# Rattus norvegicus Glycosyltransferase 8 domain containing 2 (Glt8d2) [A0A8I6AAY8]

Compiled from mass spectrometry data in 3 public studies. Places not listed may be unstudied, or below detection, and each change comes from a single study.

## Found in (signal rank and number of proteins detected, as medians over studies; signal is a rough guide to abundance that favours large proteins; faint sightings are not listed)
• bone marrow mesenchymal stromal cells — rank 3300 of 7300 (1 study)

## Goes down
• membrane-enriched fraction of rat L6 myoblast cell line differentiated into myotubes; 3 days of differentiation vs undifferentiated myoblasts: 1.9-fold (n=3)
• membrane-enriched fraction of rat L6 myoblast cell line differentiated into myotubes; 7-day myotubes vs undifferentiated myoblasts: 2.7-fold (n=3)
• primary cells from DMBA-induced mammary tumours of female Wistar rats, expanded in culture; 3D spheroid culture vs 2D monolayer culture: 2-fold (n=5)